# Arabidopsis thaliana At4g04200, Signal peptidase complex subunit 2

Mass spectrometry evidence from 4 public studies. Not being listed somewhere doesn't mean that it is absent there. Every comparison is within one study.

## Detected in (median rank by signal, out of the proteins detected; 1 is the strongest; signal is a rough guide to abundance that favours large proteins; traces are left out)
  mature pollen [no. 2400 of 3700 (1 study)]
  cell suspension culture [no. 2900 of 4800 (1 study)]
  seed [no. 4300 of 7800 (1 study)]

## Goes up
  seeds of Arabidopsis thaliana accession Cvi-0 vs seeds of Arabidopsis thaliana accession Col-0; Cvi-0 vs Col-0, imbibed seeds, monosomal fraction: 3.3× (n=3)